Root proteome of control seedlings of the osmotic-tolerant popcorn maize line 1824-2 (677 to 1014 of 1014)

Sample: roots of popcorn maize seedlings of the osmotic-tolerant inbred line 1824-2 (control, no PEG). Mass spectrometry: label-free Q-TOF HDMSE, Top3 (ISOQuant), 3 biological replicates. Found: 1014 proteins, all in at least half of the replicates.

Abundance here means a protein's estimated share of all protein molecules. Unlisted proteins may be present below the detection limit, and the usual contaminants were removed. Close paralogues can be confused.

* LOC100216859, Peroxidase [0.03%, seen in 2 of 3]
* LOC100381804, WPP domain-containing protein [0.03%]
* ZEAMMB73_Zm00001d044467, 50S ribosomal protein L34 [0.03%]
* LOC100280449, Pyrophosphate--fructose 6-phosphate 1-phosphotransferase subunit alpha [0.03%]
* ZEAMMB73_Zm00001d049351, 3-hydroxyacyl-[acyl-carrier-protein] dehydratase [0.03%]
* LOC100191314, 60S ribosomal protein L4-1 [0.03%]
* LOC100193874, 60S ribosomal protein L23 [0.03%]
* LOC100194151, Cytochrome c1 1 heme protein mitochondrial [0.03%]
* rpl35A, 60S ribosomal protein L33-B [0.029%]
* LOC100274119, Aspartate aminotransferase [0.029%]
* LOC542026, Glutamate--cysteine ligase [0.029%]
* LOC100501808, Aspartyl protease family protein 2 [0.029%]
* A0A804P944, J domain-containing protein [0.029%, seen in 2 of 3]
* LOC100277106, DUF642 domain-containing protein [0.029%]
* LOC118471889, Glutathione S-transferase [0.029%]
* ZEAMMB73_Zm00001d041663, Jasmonate-induced protein [0.029%]
* A0A804N6L9, Alpha-galactosidase [0.029%]
* LOC100381785, RNA helicase [0.029%]
* LOC100381466, Putative elongation factor 1-gamma 2 [0.029%]
* LOC101027224, Aspartyl protease AED1 [0.029%]
* LOC100382679, Outer envelope pore protein 24A chloroplastic [0.029%]
* LOC100272259, Chaperonin CPN60-like 2 mitochondrial [0.029%]
* LOC100192002, Cation-transporting P-type ATPase C-terminal domain-containing protein [0.029%]
* LOC100273945, AAA+ ATPase domain-containing protein [0.029%]
* LOC100381284, Serine/threonine-protein phosphatase [0.029%]
* ZEAMMB73_Zm00001d033286, Phenylalanine ammonia-lyase [0.029%]
* LOC100285670, Activator of 90 kDa heat shock protein ATPase [0.029%]
* LOC100384028, Sucrose-phosphate synthase [0.029%]
* ZEAMMB73_Zm00001d007215, 26S proteasome regulatory subunit 4 homolog A [0.029%]
* LOC103635817, Phosphoglycerate kinase [0.029%]
* A0A1D6MTX4, ABC transporter domain-containing protein [0.028%]
* LOC100282254, 60S ribosomal protein L13 [0.028%]
* ASN1, Asparagine synthetase [glutamine-hydrolyzing] [0.028%]
* LOC100191165, 3-deoxy-8-phosphooctulonate synthase [0.028%]
* LOC100382805, Glucose-6-phosphate isomerase [0.028%]
* LOC100192631, Cytochrome P450 superfamily protein [0.028%]
* LOC100284317, Glucose-6-phosphate 1-dehydrogenase [0.028%]
* LOC100274481, GH18 domain-containing protein [0.028%]
* LOC100282128, Short chain alcohol dehydrogenase1 [0.028%]
* LOC100194026, Elongation factor Tu [0.028%]
* LOC103652724, Benzoxazinone synthesis3 [0.027%]
* LOC100280459, Uncharacterized protein [0.027%]
* LOC100283919, 4-hydroxy-4-methyl-2-oxoglutarate aldolase [0.027%]
* ZEAMMB73_Zm00001d005818, aldehyde dehydrogenase (NAD(+)) [0.027%]
* LOC100193614, Glutamate dehydrogenase [0.027%]
* ZEAMMB73_Zm00001d048080, Glucosidase II subunit alpha [0.027%]
* LOC100193556, Small ribosomal subunit protein uS7c [0.027%]
* LOC541781, Acetyltransferase component of pyruvate dehydrogenase complex [0.027%]
* ZEAMMB73_Zm00001d014258, alanine transaminase [0.027%]
* LOC100273476, X8 domain-containing protein [0.027%]
* LOC100191942, Malic enzyme [0.027%]
* nfa104, Nucleosome/chromatin assembly factor A [0.026%]
* ZEAMMB73_Zm00001d044103, adenylate kinase [0.026%]
* LOC103646212, Adenosine kinase [0.026%]
* LOC100282053, S-formylglutathione hydrolase [0.026%]
* LOC100274559, 26S protease regulatory subunit 6A homolog A [0.026%]
* LOC100284499, Phospho-2-dehydro-3-deoxyheptonate aldolase [0.026%]
* LOC100381766, V-type proton ATPase subunit a [0.026%]
* PEP4, Phosphoenolpyruvate carboxylase 2 [0.026%]
* LOC100274106, argininosuccinate synthase [0.026%]
* LOC100280746, 60S ribosomal protein L7a [0.026%]
* LOC100273481, Alpha/beta hydrolase fold-3 domain-containing protein [0.026%]
* LOC100273104, Peroxidase [0.026%]
* A0A804QV61, non-specific serine/threonine protein kinase [0.026%]
* A0A804NWX6, Short-chain type dehydrogenase/reductase [0.026%]
* LOC542324, Beta-fructofuranosidase [0.026%]
* ZEAMMB73_Zm00001d044648, non-reducing end alpha-L-arabinofuranosidase [0.026%]
* LOC541933, NAP1-related protein 2 [0.026%]
* ZEAMMB73_Zm00001d014715, Delta-aminolevulinic acid dehydratase [0.026%]
* LOC100273246, V-type proton ATPase subunit C [0.025%]
* ZEAMMB73_Zm00001d013223, aspartate-semialdehyde dehydrogenase [0.025%]
* LOC100383209, valine--tRNA ligase [0.025%]
* LOC100282446, Elongation factor 1-gamma 2 [0.025%]
* LOC542221, Nitrite/Sulfite reductase ferredoxin-like domain-containing protein [0.025%]
* LOC100273989, Peroxidase [0.025%, seen in 2 of 3]
* LOC100283243, O-methyltransferase family protein [0.025%]
* LOC100216722, L-3-cyanoalanine synthase [0.025%]
* LOC100280296, glucose-6-phosphate 1-epimerase [0.025%, seen in 2 of 3]
* LOC100383880, NADP-dependent oxidoreductase domain-containing protein [0.025%]
* LOC100383873, Cullin-associated NEDD8-dissociated protein 1 [0.025%]
* LOC100272772, monodehydroascorbate reductase (NADH) [0.025%]
* LOC103639475, Cupin type-1 domain-containing protein [0.025%, seen in 2 of 3]
* ACT1, Actin-1 [0.025%]
* LOC100282236, 4-aminobutyrate--pyruvate transaminase [0.024%]
* AMADH2, Aminoaldehyde dehydrogenase 2 [0.024%]
* LOC542217, Alpha-mannosidase [0.024%]
* PFK, ATP-dependent 6-phosphofructokinase [0.024%]
* LOC100501905, Alpha-xylosidase 1 [0.024%]
* A0A804R6C0, NADH:ubiquinone oxidoreductase 30kDa subunit domain-containing protein [0.024%]
* LOC100382295, UTP--glucose-1-phosphate uridylyltransferase [0.024%]
* LOC100191977, Argininosuccinate lyase [0.024%]
* ZEAMMB73_Zm00001d020343, 4-coumarate--CoA ligase [0.024%]
* LOC100280481, Lactoylglutathione lyase [0.024%]
* LOC542748, Thioesterase family protein_ mRNA [0.024%]
* LOC100279462, C2 domain-containing protein [0.024%]
* LOC100193244, Pyruvate kinase [0.024%]
* LOC542055, Glutathione synthetase [0.024%]
* LOC100284217, Gibberellin receptor GID1L2 [0.024%]
* ZEAMMB73_Zm00001d018639, alanine transaminase [0.024%]
* LOC103639463, Mitochondrial outer membrane protein porin 2 [0.023%]
* LOC542401, Glutamine synthetase [0.023%]
* LOC100281538, Long-chain-fatty-acid--CoA ligase [0.023%]
* LOC541977, Fe2OG dioxygenase domain-containing protein [0.023%, seen in 2 of 3]
* LOC100192878, 60S ribosomal protein L18 [0.023%]
* pdc2, pyruvate decarboxylase [0.023%]
* LOC100191469, Acyl-coenzyme A oxidase [0.023%]
* LOC542631, glutathione transferase [0.023%]
* LOC100272558, Alpha/beta-Hydrolases superfamily protein [0.023%]
* LOC100282981, Glyceraldehyde-3-phosphate dehydrogenase [0.023%]
* P80617, Unknown protein from spot 207 of 2D-PAGE of etiolated coleoptile [0.023%, seen in 2 of 3]
* LOC100383248, RNA helicase [0.023%]
* A0A804R324, 4-coumarate--CoA ligase [0.023%]
* LOC100284304, Large ribosomal subunit protein uL6 alpha-beta domain-containing protein [0.023%, seen in 2 of 3]
* LOC542749, Annexin [0.023%]
* LOC100191631, Beta-galactosidase [0.023%]
* LOC100272475, Eukaryotic translation initiation factor 3 subunit C [0.023%]
* LOC100279332, Aminomethyltransferase [0.023%]
* LOC100282890, ABC transporter G family member 5 [0.022%]
* RPS11, Small ribosomal subunit protein uS17 [0.022%]
* LOC100280779, Aldehyde dehydrogenase [0.022%]
* ZEAMMB73_Zm00001d039748, Pollen Ole e 1 allergen and extensin family protein [0.022%, seen in 2 of 3]
* LOC100216841, Ribosomal protein L19 [0.022%]
* LOC542726, Small ribosomal subunit protein uS15 N-terminal domain-containing protein [0.022%]
* LOC100280801, 40S ribosomal protein S25 [0.022%]
* LOC100193743, Malate dehydrogenase [0.022%]
* LOC103643902, Exportin-2 [0.022%, seen in 2 of 3]
* A0A804PV74, NADP-dependent oxidoreductase domain-containing protein [0.022%]
* LOC100279878, UDP-N-acetylglucosamine diphosphorylase 2 [0.022%]
* PAD1, Proteasome subunit alpha type [0.022%]
* A0A804QR12, ER membrane protein complex subunit 1 [0.022%, seen in 2 of 3]
* LOC103637845, C2 domain-containing protein [0.021%]
* LOC100282862, 30S ribosomal protein S4_ chloroplastic [0.021%]
* LOC103630457, GroES-like zinc-binding alcohol dehydrogenase family protein [0.021%]
* LOC100193636, Acetyl-CoA carboxylase [0.021%]
* LOC100192060, Blue fluorescent1 [0.021%, seen in 2 of 3]
* LOC100274483, Dihydrolipoamide acetyltransferase component of pyruvate dehydrogenase complex [0.021%]
* LOC100192900, Dihydrolipoamide acetyltransferase component of pyruvate dehydrogenase complex [0.021%]
* LOC100280344, Agmatine deiminase [0.021%]
* LOC100192351, Asparagine synthetase [glutamine-hydrolyzing] [0.02%]
* LOC100280970, Alpha-galactosidase [0.02%]
* LOC100283280, phosphopyruvate hydratase [0.02%]
* ZEAMMB73_Zm00001d014093, acetyl-CoA C-acyltransferase [0.02%]
* LOC100383470, Monocopper oxidase-like protein SKU5 [0.02%]
* LOC101202696, Thiolase1 [0.02%]
* A0A804R940, Protein-serine/threonine kinase [0.02%]
* LOC101027208, H(+)-exporting diphosphatase [0.02%]
* LOC732791, Dehydrogenase E1 component domain-containing protein [0.02%]
* LOC100282986, Multiple organellar RNA editing factor 8 chloroplastic/mitochondrial [0.02%]
* LOC100191154, Proteasome subunit alpha type [0.02%]
* LOC100280914, NAD(P)H dehydrogenase (quinone) [0.02%]
* LOC100282340, Dirigent protein [0.02%]
* ZEAMMB73_Zm00001d053232, 26S proteasome non-ATPase regulatory subunit 3 homolog A [0.02%]
* LOC100280285, Pectinesterase [0.02%]
* LOC606412, protein disulfide-isomerase [0.02%]
* LOC100283778, RRM domain-containing protein [0.02%]
* ZEAMMB73_Zm00001d040399, Peroxidase [0.02%]
* LOC100217298, Aldose 1-epimerase [0.02%]
* LOC100193269, 40S ribosomal protein S7 [0.019%]
* ZEAMMB73_Zm00001d017139, Hydroxymethylbutenyl diphosphate synthase1 [0.019%]
* LOC100282885, Elongation factor 1-beta [0.019%, seen in 2 of 3]
* LOC606414, protein disulfide-isomerase [0.019%]
* LOC100501537, Glutamine amidotransferase domain-containing protein [0.019%]
* ZEAMMB73_Zm00001d032224, Dihydrolipoamide acetyltransferase component of pyruvate dehydrogenase complex [0.019%]
* LOC100279253, aspartate--tRNA ligase [0.019%]
* LOC100283974, 40S ribosomal protein S2 [0.019%]
* LOC101060998, phosphomevalonate kinase [0.019%]
* LOC100285190, phosphoserine phosphatase [0.019%]
* LOC100383306, ubiquitinyl hydrolase 1 [0.019%]
* LOC103632137, Nitrile-specifier protein 5 [0.019%]
* ZEAMMB73_Zm00001d025286, Cytochrome b-c1 complex subunit Rieske_ mitochondrial [0.019%]
* LOC100279373, Dihydrolipoamide acetyltransferase component of pyruvate dehydrogenase complex [0.018%]
* LOC100216970, 60S ribosomal protein L12-3 [0.018%]
* LOC103651370, Ubiquitin-conjugating enzyme E2 36 [0.018%]
* LOC100282752, glucose-6-phosphate 1-epimerase [0.018%]
* LOC100282838, Peptidase M24 domain-containing protein [0.018%]
* LOC100285725, ABA-responsive protein [0.018%, seen in 2 of 3]
* LOC100192026, Heparanase-like protein 1 [0.018%, seen in 2 of 3]
* ZEAMMB73_Zm00001d052809, Heat shock protein 90-5 chloroplastic [0.018%]
* LOC100286003, Heat shock protein 90-6 mitochondrial [0.018%]
* LOC103630226, UDP-glucuronate decarboxylase [0.018%]
* LOC100286074, 60S ribosomal protein L18a [0.018%, seen in 2 of 3]
* LOC100282220, Proteasome subunit alpha type [0.018%]
* LOC100502339, Fibronectin type III-like domain-containing protein [0.018%]
* LOC100273645, 60S ribosomal protein L13 [0.018%]
* LOC542583, NADP-dependent glyceraldehyde-3-phosphate dehydrogenase [0.018%]
* LOC100272249, AP-4 complex subunit mu-1 [0.018%]
* ZEAMMB73_Zm00001d004960, 2-isopropylmalate synthase [0.018%]
* LOC100216585, Acireductone dioxygenase [0.018%, seen in 2 of 3]
* LOC541901, isopentenyl-diphosphate Delta-isomerase [0.018%]
* CRT, Calreticulin [0.018%]
* LOC103625882, beta-glucosidase [0.018%]
* LOC100285568, 4-coumarate--CoA ligase [0.017%]
* LOC103630633, ATP-dependent 6-phosphofructokinase [0.017%]
* LOC100273217, Alcohol dehydrogenase-like 2 [0.017%]
* PFP-ALPHA, Pyrophosphate--fructose 6-phosphate 1-phosphotransferase subunit alpha [0.017%]
* LOC100191862, UDP-glucuronate decarboxylase [0.017%]
* LOC100282444, Glycylpeptide N-tetradecanoyltransferase [0.017%, seen in 2 of 3]
* LOC100279874, Protein transport protein SEC31 homolog B [0.017%]
* ZEAMMB73_Zm00001d050344, Callose synthase 7 [0.017%]
* LOC100384763, Carbohydrate-binding-like fold [0.017%]
* ZEAMMB73_Zm00001d046676, tryptophan synthase [0.017%]
* ZEAMMB73_Zm00001d011242, Porin1 [0.017%, seen in 2 of 3]
* A0A804P6I5, Dolichyl-diphosphooligosaccharide--protein glycosyltransferase subunit 1 [0.017%]
* KWL1, Kiwellin-1 [0.017%, seen in 2 of 3]
* LOC100283140, 14-3-3 domain-containing protein [0.016%]
* LOC100193663, Malate dehydrogenase [0.016%]
* ZEAMMB73_Zm00001d043674, cytidine deaminase [0.016%]
* LOC100501272, Phospho-2-dehydro-3-deoxyheptonate aldolase [0.016%]
* LOC100382178, RRM domain-containing protein [0.016%]
* LOC100282281, Alpha/beta-Hydrolases superfamily protein [0.016%]
* LOC100191912, 60S ribosomal protein L13a-1 [0.016%]
* A0A804MJF9, O-methyltransferase ZRP4 [0.016%]
* LOC100284565, Stem 28 kDa glycoprotein [0.016%]
* LOC100191240, Putative aldo-keto reductase 4 [0.015%]
* LOC541986, Glutathione reductase [0.015%, seen in 2 of 3]
* LOC100272422, Cleavage and polyadenylation specificity factor (CPSF) A subunit protein [0.015%]
* LOC100502333, Putative acyl-CoA dehydrogenase IBR3 [0.015%]
* ZEAMMB73_Zm00001d023682, ABC transporter F family member 1 [0.015%]
* LOC100194345, 40S ribosomal protein S17-1 [0.015%, seen in 2 of 3]
* ZEAMMB73_Zm00001d009774, Nucleoside diphosphate kinase [0.015%]
* LOC100273435, diaminopimelate epimerase [0.015%]
* ZEAMMB73_Zm00001d005909, Gibberellin receptor GID1L2 [0.015%]
* LOC100383827, ubiquitinyl hydrolase 1 [0.015%, seen in 2 of 3]
* LOC100282632, Homoserine dehydrogenase [0.015%]
* LOC100280512, B5 domain-containing protein [0.015%]
* ZEAMMB73_Zm00001d003247, Malate synthase [0.015%]
* LOC107548102, Peroxidase [0.014%]
* LOC100280729, FAS1 domain-containing protein [0.014%, seen in 2 of 3]
* LOC103644149, rRNA N-glycosidase [0.014%]
* ZEAMMB73_Zm00001d032010, 26S proteasome non-ATPase regulatory subunit 3 homolog A [0.014%]
* ZEAMMB73_Zm00001d022457, Peroxidase [0.014%, seen in 2 of 3]
* LOC100283397, threonine synthase [0.014%]
* LOC100281241, V-type proton ATPase subunit C [0.014%]
* LOC100283733, Xaa-Pro dipeptidase [0.014%]
* LOC100283417, peptidylprolyl isomerase [0.014%, seen in 2 of 3]
* ZEAMMB73_Zm00001d027326, Actin-related protein 4 [0.014%]
* LOC100280265, Phospholipase D [0.014%]
* LOC100192774, 30S ribosomal protein S4_ chloroplastic [0.014%]
* LOC100193826, hydroxyacylglutathione hydrolase [0.013%, seen in 2 of 3]
* LOC103629163, acetylornithine transaminase [0.013%]
* LOC100284513, Estradiol 17-beta-dehydrogenase 8 [0.013%]
* LOC100274470, phosphopyruvate hydratase [0.013%]
* LOC100382075, 60S ribosomal protein L4-1 [0.013%]
* ZEAMMB73_Zm00001d030544, Glyoxylate reductase [0.013%, seen in 2 of 3]
* LOC103641409, Beta-glucosidase 17 [0.013%]
* ZEAMMB73_Zm00001d045911, Uncharacterized conserved protein (UCP030210) [0.013%]
* LOC542395, Tubulin alpha chain [0.013%]
* LOC100217011, Peroxidase [0.013%]
* ZEAMMB73_Zm00001d012027, Dynamin-related protein 3A [0.012%]
* LOC100502035, Polyadenylate-binding protein [0.012%, seen in 2 of 3]
* LOC100282167, rRNA 2'-O-methyltransferase fibrillarin [0.012%]
* LOC100279506, OSJNBb0091E11.19-like protein [0.012%, seen in 2 of 3]
* ZEAMMB73_Zm00001d002585, proline--tRNA ligase [0.012%]
* LOC100273860, Glutaredoxin-dependent peroxiredoxin [0.012%]
* LOC103633515, Protein transport protein SEC31 homolog B [0.012%, seen in 2 of 3]
* LOC100282831, Fe2OG dioxygenase domain-containing protein [0.012%]
* ZEAMMB73_Zm00001d023243, 2-isopropylmalate synthase [0.012%]
* LOC100279713, Neutral ceramidase [0.012%, seen in 2 of 3]
* ZEAMMB73_Zm00001d024382, Xyloglucan endotransglucosylase/hydrolase [0.012%]
* LOC100282047, Xyloglucan endotransglucosylase/hydrolase [0.012%, seen in 2 of 3]
* A0A804MR62, ATP synthase F1 complex delta/epsilon subunit N-terminal domain-containing protein [0.012%, seen in 2 of 3]
* LOC100193482, glutamate-1-semialdehyde 2_1-aminomutase [0.012%]
* LOC100283115, Peptidyl-prolyl cis-trans isomerase [0.012%]
* ZEAMMB73_Zm00001d006796, NAD(P)-binding Rossmann-fold superfamily protein [0.011%, seen in 2 of 3]
* LOC100282813, Alpha-soluble NSF attachment protein [0.011%]
* LOC100283215, 14-3-3 domain-containing protein [0.011%]
* ZEAMMB73_Zm00001d035095, Calmodulin [0.011%]
* LOC100194050, Phosphoenolpyruvate carboxylase family protein [0.011%, seen in 2 of 3]
* LOC100280189, 2-isopropylmalate synthase [0.011%]
* ZEAMMB73_Zm00001d044271, Protein ROOT HAIR DEFECTIVE 3 homolog [0.011%]
* LOC100273168, 3-oxoacyl-[acyl-carrier-protein] reductase [0.011%, seen in 2 of 3]
* LOC100283475, Peptidyl-prolyl cis-trans isomerase [0.011%, seen in 2 of 3]
* TIF3A1, Eukaryotic translation initiation factor 3 subunit A [0.011%]
* LOC100286245, 3-isopropylmalate dehydratase small subunit 2 [0.011%, seen in 2 of 3]
* ZEAMMB73_Zm00001d008725, RNA helicase [0.01%]
* TUBB2, Tubulin beta-2 chain [0.01%]
* LOC100282283, Putative acetyl-CoA acetyltransferase cytosolic 2 [0.01%]
* LOC542400, Glutamine synthetase [0.01%]
* LOC100383931, Dynamin-related protein 3A [0.01%]
* LOC100382182, Pyrophosphate--fructose 6-phosphate 1-phosphotransferase subunit beta [0.01%]
* LOC542421, Calnexin homolog2 [0.01%]
* LOC103654957, beta-glucosidase [0.01%]
* ZEAMMB73_Zm00001d009140, Peroxidase [0.01%, seen in 2 of 3]
* LOC100283908, Alpha-amylase [0.01%, seen in 2 of 3]
* LOC100272814, Glycosyltransferase [0.0099%]
* LOC100191400, Eukaryotic aspartyl protease family protein [0.0098%, seen in 2 of 3]
* Q9ZT66, Endo-1,3;1,4-beta-D-glucanase [0.0098%]
* LOC100282625, Aminotransferase class I/classII domain-containing protein [0.0098%, seen in 2 of 3]
* A0A804RB88, Tubulin--tyrosine ligase-like protein 12 SET-like domain-containing protein [0.0096%, seen in 2 of 3]
* LOC103652717, Uncharacterized protein [0.0096%]
* LOC100272740, Proline iminopeptidase [0.0095%, seen in 2 of 3]
* LOC103633813, UDP-glycosyltransferase 88A1 [0.0094%, seen in 2 of 3]
* A0A804N5U4, Jasmonate-induced protein [0.0092%]
* LOC100284233, AAA+ ATPase domain-containing protein [0.0092%]
* LOC100422791, Nascent polypeptide-associated complex subunit beta [0.0091%]
* LOC100276029, Succinate dehydrogenase10 [0.009%, seen in 2 of 3]
* LOC103628870, Peptidase M16C associated domain-containing protein [0.0089%, seen in 2 of 3]
* asn3, Asparagine synthetase [glutamine-hydrolyzing] [0.0087%]
* ZEAMMB73_Zm00001d035761, Peptidyl-prolyl cis-trans isomerase [0.0087%]
* LOC100272642, Serine/threonine-protein phosphatase [0.0087%, seen in 2 of 3]
* LOC100191248, Chaperonin [0.0084%]
* LOC103635254, Peroxidase [0.0082%]
* LOC542656, Bifunctional protein FolD 4 chloroplastic [0.0082%, seen in 2 of 3]
* ZEAMMB73_Zm00001d031599, Proteasome subunit beta [0.0078%]
* LOC100192105, Peroxidase [0.0077%]
* LOC103649953, Importin subunit alpha [0.0076%]
* LOC100283841, Obg-like ATPase 1 [0.0075%, seen in 2 of 3]
* LOC103647708, Aconitate hydratase [0.0073%]
* IPP, inorganic diphosphatase [0.0073%]
* ZEAMMB73_Zm00001d036570, 60S ribosomal protein L27 [0.0071%, seen in 2 of 3]
* A0A804PQV7, S-acyltransferase [0.0071%]
* ZEAMMB73_Zm00001d042022, Peroxidase [0.007%]
* PER70, Peroxidase 70 [0.0069%, seen in 2 of 3]
* LOC100281588, Purple acid phosphatase [0.0068%, seen in 2 of 3]
* LOC100285134, Xyloglucan endotransglucosylase/hydrolase [0.0066%, seen in 2 of 3]
* LOC100273952, Peptidase C1A papain C-terminal domain-containing protein [0.0065%]
* LOC100280203, Citrate synthase [0.0065%]
* LOC100193258, 60S ribosomal protein L27 [0.0064%, seen in 2 of 3]
* LOC100304311, Zn-dependent exopeptidase superfamily protein [0.0064%, seen in 2 of 3]
* ZEAMMB73_Zm00001d010698, NAD(P)H dehydrogenase (quinone) [0.0063%]
* LOC100274928, MPN domain-containing protein [0.0062%, seen in 2 of 3]
* LOC100273137, Protein MEMO1 [0.0061%, seen in 2 of 3]
* LOC100283652, Gibberellin receptor GID1L2 [0.0061%, seen in 2 of 3]
* LOC100194128, Xylose isomerase [0.0061%, seen in 2 of 3]
* A0A804LN93, Expansin-B4 [0.0058%, seen in 2 of 3]
* AO1, Indole-3-acetaldehyde oxidase [0.0058%]
* LOC100192890, transaldolase [0.0057%, seen in 2 of 3]
* A0A804RMN9, ATP synthase subunit beta [0.0052%]
* ZEAMMB73_Zm00001d011213, Protein ROOT HAIR DEFECTIVE 3 homolog [0.0051%]
* P19656, Non-specific lipid-transfer protein [0.0044%, seen in 2 of 3]
* LOC100194385, Xylose isomerase [0.0042%, seen in 2 of 3]
* LOC100273032, 26S protease regulatory subunit 8 homolog B [0.0038%, seen in 2 of 3]
* LOC100286124, dynamin GTPase [0.0038%, seen in 2 of 3]
* LOC100192580, Eukaryotic translation initiation factor 3 subunit G [0.0036%, seen in 2 of 3]
* ZEAMMB73_Zm00001d005902, Protein transport protein SEC23 [0.0034%]
* LOC100284598, Malic enzyme [0.0022%]
* A0A804NMP5, fructose-bisphosphate aldolase [0.0018%]
* LOC103635138, H(+)-exporting diphosphatase [0.0007%]